## NTPCR – Nucleoside-triphosphatase, cancer-related, Chlorocebus sabaeus [A0A0D9RCU8]

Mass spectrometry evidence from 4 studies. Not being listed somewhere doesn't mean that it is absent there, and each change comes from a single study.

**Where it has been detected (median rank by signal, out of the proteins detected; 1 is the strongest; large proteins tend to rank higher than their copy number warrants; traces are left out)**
- Vero E6 cells (Chlorocebus sabaeus with Severe acute respiratory syndrome coronavirus 2) — rank 1600 of 4400 (3 studies, 1100 to 2500)
- Vero E6 cells — rank 1900 of 5100 (2 studies, 990 to 2800)
- COS-7 cells — rank 3400 of 7900 (1 study)